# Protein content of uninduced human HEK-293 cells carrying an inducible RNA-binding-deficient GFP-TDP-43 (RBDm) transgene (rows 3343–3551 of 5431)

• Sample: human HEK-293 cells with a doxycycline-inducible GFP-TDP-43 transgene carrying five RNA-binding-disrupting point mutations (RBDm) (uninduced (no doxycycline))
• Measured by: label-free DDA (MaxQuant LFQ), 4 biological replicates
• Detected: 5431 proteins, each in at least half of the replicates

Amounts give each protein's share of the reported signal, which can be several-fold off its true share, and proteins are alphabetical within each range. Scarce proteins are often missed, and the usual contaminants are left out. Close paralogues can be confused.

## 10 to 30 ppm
AAGAB (Alpha- and gamma-adaptin-binding protein p34); ABLIM1 (Actin-binding LIM protein 1); AFG2A (ATPase family gene 2 protein homolog A); ANKRD28 (Serine/threonine-protein phosphatase 6 regulatory ankyrin repeat subunit A); ANXA3 (Annexin A3); ANXA4 (Annexin A4); APOOL (MICOS complex subunit MIC27); ARID2 (AT-rich interactive domain-containing protein 2); ARL8A (ADP-ribosylation factor-like protein 8A); ASDURF (ASNSD1 upstream open reading frame protein); ASF1A (Histone chaperone ASF1A); ATAD5 (ATPase family AAA domain-containing protein 5); ATP11C (Phospholipid-transporting ATPase IG); ATP6V1D (V-type proton ATPase subunit D); BCL10 (B-cell lymphoma/leukemia 10); BIRC5 (Baculoviral IAP repeat-containing protein 5); BRAP (BRCA1-associated protein); BRD1 (Bromodomain-containing protein 1); C19orf47 (Uncharacterized protein C19orf47); C1orf122 (Uncharacterized protein C1orf122); C1orf50 (Uncharacterized protein C1orf50); C2CD5 (C2 domain-containing protein 5); C8orf33 (UPF0488 protein C8orf33); CAMSAP1 (Calmodulin-regulated spectrin-associated protein 1); CANT1 (Soluble calcium-activated nucleotidase 1).
CBLL1 (E3 ubiquitin-protein ligase Hakai); CCDC93 (Coiled-coil domain-containing protein 93); CDC20 (Cell division cycle protein 20 homolog); CDC45 (Cell division control protein 45 homolog); CDCA2 (Cell division cycle-associated protein 2); CDK2AP1/CDK2AP2 (Cyclin-dependent kinase 2-associated protein 1); CDKN2AIPNL (CDKN2AIP N-terminal-like protein); CDS2 (Phosphatidate cytidylyltransferase 2); CENPH (Centromere protein H); CEP192 (Centrosomal protein of 192 kDa); CERT1 (Ceramide transfer protein); CHEK1 (Serine/threonine-protein kinase Chk1); CHID1 (Chitinase domain-containing protein 1); CNOT11 (CCR4-NOT transcription complex subunit 11); COG2 (Conserved oligomeric Golgi complex subunit 2); CSNK1A1/CSNK1A1L (Casein kinase I isoform alpha); CSNK1E (Casein kinase I isoform epsilon); CTH (Cystathionine gamma-lyase); CTTNBP2NL (CTTNBP2 N-terminal-like protein); CWC22 (Pre-mRNA-splicing factor CWC22 homolog); DCPS (m7GpppX diphosphatase); DDA1 (DET1- and DDB1-associated protein 1); DDX49 (Probable ATP-dependent RNA helicase DDX49); DHODH (Dihydroorotate dehydrogenase (quinone), mitochondrial); DHPS (Deoxyhypusine synthase).
DHRS7B (Dehydrogenase/reductase SDR family member 7B); DHX57 (Putative ATP-dependent RNA helicase DHX57); DONSON (Protein downstream neighbor of Son); DSN1 (Kinetochore-associated protein DSN1 homolog); DUSP12 (Dual specificity protein phosphatase 12); EIF1AD (Probable RNA-binding protein EIF1AD); EIF4E2 (Eukaryotic translation initiation factor 4E type 2); EMC3 (ER membrane protein complex subunit 3); EML2 (Echinoderm microtubule-associated protein-like 2); EP400 (E1A-binding protein p400); ERCC4 (DNA repair endonuclease XPF); ERICH5 (Glutamate-rich protein 5); FAM107B (Protein FAM107B); FARP1 (FERM, ARHGEF and pleckstrin domain-containing protein 1); FLYWCH2 (FLYWCH family member 2); FNBP4 (Formin-binding protein 4); FNDC3A (Fibronectin type-III domain-containing protein 3A); GCA (Grancalcin); GDPD1 (Lysophospholipase D GDPD1); GGH (Gamma-glutamyl hydrolase); GLTP (Glycolipid transfer protein); GMEB2 (Glucocorticoid modulatory element-binding protein 2); GMPR2 (GMP reductase 2); GNAI1 (Guanine nucleotide-binding protein G(i) subunit alpha-1); GNB4 (Guanine nucleotide-binding protein subunit beta-4).
GOSR1 (Golgi SNAP receptor complex member 1); GRK6 (G protein-coupled receptor kinase 6); HIP1 (Huntingtin-interacting protein 1); HIRIP3 (HIRA-interacting protein 3); HMGN2 (Non-histone chromosomal protein HMG-17); HS2ST1 (Heparan sulfate 2-O-sulfotransferase 1); HSPA2 (Heat shock-related 70 kDa protein 2); IFT25 (Intraflagellar transport protein 25 homolog); IPO13 (Importin-13); ITCH (E3 ubiquitin-protein ligase Itchy homolog); KATNB1 (Katanin p80 WD40 repeat-containing subunit B1); KIAA1671 (Uncharacterized protein KIAA1671); KLHL15 (Kelch-like protein 15); KNL1 (Outer kinetochore KNL1 complex subunit KNL1); L1RE1 (LINE-1 retrotransposable element ORF1 protein); LLPH (Protein LLP homolog); LPCAT1 (Lysophosphatidylcholine acyltransferase 1); LSM1 (U6 snRNA-associated Sm-like protein LSm1); MAP1S (Microtubule-associated protein 1S); MAPK14 (Mitogen-activated protein kinase 14); MAPKAPK2 (MAP kinase-activated protein kinase 2); MARK3 (MAP/microtubule affinity-regulating kinase 3); MARS2 (Methionine--tRNA ligase, mitochondrial); MBLAC2 (Acyl-coenzyme A thioesterase MBLAC2); MCCC1 (Methylcrotonoyl-CoA carboxylase subunit alpha, mitochondrial).
MED13 (Mediator of RNA polymerase II transcription subunit 13); MED14 (Mediator of RNA polymerase II transcription subunit 14); MED8 (Mediator of RNA polymerase II transcription subunit 8); MICALL1 (MICAL-like protein 1); MICU2 (Calcium uptake protein 2, mitochondrial); MOCS2 (Molybdopterin synthase catalytic subunit); MPP2 (MAGUK p55 subfamily member 2); MPZL1 (Myelin protein zero-like protein 1); MRPL2 (Large ribosomal subunit protein uL2m); MRPL40 (Large ribosomal subunit protein mL40); MRPL48 (Large ribosomal subunit protein mL48); MRPS24 (Small ribosomal subunit protein uS3m); MTIF3 (Translation initiation factor IF-3, mitochondrial); MYL6B (Myosin light chain 6B); NAA16 (N-alpha-acetyltransferase 16, NatA auxiliary subunit); NCAPH2 (Condensin-2 complex subunit H2); NDRG2 (Protein NDRG2); NDUFAF3 (NADH dehydrogenase [ubiquinone] 1 alpha subcomplex assembly factor 3); NDUFB4 (NADH dehydrogenase [ubiquinone] 1 beta subcomplex subunit 4); NEFL (Neurofilament light polypeptide); NFATC2IP (NFATC2-interacting protein); NHERF2 (Na(+)/H(+) exchange regulatory cofactor NHE-RF2); NISCH (Nischarin); NIT1 (Deaminated glutathione amidase); NUDT2 (Bis(5'-nucleosyl)-tetraphosphatase [asymmetrical]).
OSBPL3 (Oxysterol-binding protein-related protein 3); PAXIP1 (PAX-interacting protein 1); PCID2 (PCI domain-containing protein 2); PDCD2 (Programmed cell death protein 2); PDK1 ([Pyruvate dehydrogenase (acetyl-transferring)] kinase isozyme 1, mitochondrial); PI4KB (Phosphatidylinositol 4-kinase beta); PIK3C3 (Phosphatidylinositol 3-kinase catalytic subunit type 3); PODXL (Podocalyxin); POLR2H (DNA-directed RNA polymerases I, II, and III subunit RPABC3); POLR3B (DNA-directed RNA polymerase III subunit RPC2); PPCDC (Phosphopantothenoylcysteine decarboxylase); PPCS (Phosphopantothenate--cysteine ligase); PPIL2 (RING-type E3 ubiquitin-protein ligase PPIL2); PPP6C (Serine/threonine-protein phosphatase 6 catalytic subunit); PRKACB/PRKACA (cAMP-dependent protein kinase catalytic subunit beta); PRKCA (Protein kinase C alpha type); PSPH (Phosphoserine phosphatase); PTP4A2/PTP4A1 (Protein tyrosine phosphatase type IVA 2); PTPRG (Receptor-type tyrosine-protein phosphatase gamma); PUS7L (Pseudouridylate synthase PUS7L); PYCR1 (Pyrroline-5-carboxylate reductase 1, mitochondrial); QNG1 (Queuosine 5'-phosphate N-glycosylase/hydrolase); RAB23 (Ras-related protein Rab-23); RAB5A (Ras-related protein Rab-5A); RAF1 (RAF proto-oncogene serine/threonine-protein kinase).
RAPGEF6 (Rap guanine nucleotide exchange factor 6); RDH13 (Retinol dehydrogenase 13); RETREG3 (Reticulophagy regulator 3); RETSAT (All-trans-retinol 13,14-reductase); RFX1 (MHC class II regulatory factor RFX1); RNF13 (E3 ubiquitin-protein ligase RNF13); RP2 (Protein XRP2); RPAP1 (RNA polymerase II-associated protein 1); RPAP2 (Putative RNA polymerase II subunit B1 CTD phosphatase RPAP2); RPF1 (Ribosome production factor 1); RPL26L1 (Ribosomal protein uL24-like); RRP36 (Ribosomal RNA processing protein 36 homolog); RTN1 (Reticulon-1); RTTN (Rotatin); SACS (Sacsin); SENP3 (Sentrin-specific protease 3); SMG1 (Serine/threonine-protein kinase SMG1); SNRPG/SNRPGP15 (Small nuclear ribonucleoprotein G); SORT1 (Sortilin); SP1 (Transcription factor Sp1); SPAG7 (Sperm-associated antigen 7); SPTLC2 (Serine palmitoyltransferase 2); STRIP1 (Striatin-interacting protein 1); STX17 (Syntaxin-17); SUN2 (SUN domain-containing protein 2).
TFAP4 (Transcription factor AP-4); TMED7 (Transmembrane emp24 domain-containing protein 7); TNRC6B (Trinucleotide repeat-containing gene 6B protein); TOM1L2 (TOM1-like protein 2); TPM1 (Tropomyosin alpha-1 chain); TPP1 (Tripeptidyl-peptidase 1); TRIOBP (TRIO and F-actin-binding protein); TRIP4 (Activating signal cointegrator 1); TRIR (Telomerase RNA component interacting RNase); TSEN2 (tRNA-splicing endonuclease subunit Sen2); TTF2 (Transcription termination factor 2); TUBB3 (Tubulin beta-3 chain); TUT7 (Terminal uridylyltransferase 7); TXNL4A (Thioredoxin-like protein 4A); UBE2H (Ubiquitin-conjugating enzyme E2 H); UBE4B (Ubiquitin conjugation factor E4 B); UBL5 (Ubiquitin-like protein 5); UTP11 (Probable U3 small nucleolar RNA-associated protein 11); VPS13C (Intermembrane lipid transfer protein VPS13C); VPS51 (Vacuolar protein sorting-associated protein 51 homolog); VPS53 (Vacuolar protein sorting-associated protein 53 homolog); WDR55 (WD repeat-containing protein 55); YAP1 (Transcriptional coactivator YAP1); YBEY (Endoribonuclease YbeY); YIPF5 (Protein YIPF5).
YTHDF1 (YTH domain-containing family protein 1); ZBTB33 (Transcriptional regulator Kaiso); ZC3H7A (Zinc finger CCCH domain-containing protein 7A); ZC3H7B (Zinc finger CCCH domain-containing protein 7B); ZCCHC3 (Zinc finger CCHC domain-containing protein 3); ZGPAT (Zinc finger CCCH-type with G patch domain-containing protein); ZNF143 (Zinc finger protein 143); ZNF629 (Zinc finger protein 629); ZNF768 (Zinc finger protein 768).